== SFRP5 – Secreted frizzled-related protein 5 in Homo sapiens ==

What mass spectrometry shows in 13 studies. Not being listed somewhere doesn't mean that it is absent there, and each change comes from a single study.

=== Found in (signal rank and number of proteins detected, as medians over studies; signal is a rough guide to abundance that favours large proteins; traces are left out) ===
retinal pigment epithelium  #250 of 7100 (1 study)
lens capsule  #290 of 680 (2 studies, 280 to 300)
NCI-H660 cells  #1700 of 9500 (1 study)
seminal plasma  #500 of 780 (1 study)
semen  #1100 of 1800 (1 study)
SW620 cells  #2600 of 7200 (1 study)
iPSC-derived retinal pigment epithelium  #2700 of 7600 (1 study)
iPSC-derived cardioids  #2500 of 4600 (1 study)
astrocytes (Homo sapiens with Severe acute respiratory syndrome coronavirus 2)  #3800 of 5600 (1 study)
iPSC-derived cardiomyocytes  #4500 of 6500 (1 study)

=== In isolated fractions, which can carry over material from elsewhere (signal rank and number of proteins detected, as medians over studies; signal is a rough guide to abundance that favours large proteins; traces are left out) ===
retinal pigment epithelium, mitochondria-enriched fraction  #840 of 4100 (1 study)

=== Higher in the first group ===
day 60 vs day 5 of maturation, wild type [human iPSC-derived cardiomyocytes]: quantified only in WT day 60 flat (n=3)
day 60 vs day 5 of maturation, cTnC D65A mutant [human iPSC-derived cardiomyocytes]: 36× (n=3)
day 59 duct-like organoids vs day 13 pancreatic progenitors [pancreatic cells differentiated in vitro from human embryonic stem cell line HUES8]: 1.8× (n=3)

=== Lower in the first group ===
12 h after enzymatic dissociation vs undissociated monolayer [human induced pluripotent stem cell-derived retinal pigment epithelium monolayers]: 3.4× (n=3)
48 h after enzymatic dissociation vs undissociated monolayer [human induced pluripotent stem cell-derived retinal pigment epithelium monolayers]: 3.3× (n=3)